Tb927.1.3260 – Uncharacterized protein, Trypanosoma brucei

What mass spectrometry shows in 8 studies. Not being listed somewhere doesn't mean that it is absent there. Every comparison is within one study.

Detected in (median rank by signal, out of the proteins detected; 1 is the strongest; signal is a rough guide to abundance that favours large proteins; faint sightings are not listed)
• bloodstream form	rank 660 of 3900 (1 study)
• bloodstream-form parasites (Trypanosoma brucei brucei with Mus musculus)	rank 1000 of 5300 (1 study)
• cultured cells	rank 1200 of 3100 (6 studies, 690 to 1700)